Title: Homo sapiens B4DVK5 (DNA helicase)

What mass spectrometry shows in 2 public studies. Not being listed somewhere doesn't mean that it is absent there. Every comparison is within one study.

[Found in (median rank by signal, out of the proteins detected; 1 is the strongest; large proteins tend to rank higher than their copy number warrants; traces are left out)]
  MAST109 cells [rank 350 of 8700 (1 study)]
  Mast97 cells [rank 420 of 8700 (1 study)]
  KCNR cells [rank 510 of 8700 (1 study)]
  HEK293 cells [rank 5600 of 8200 (1 study)]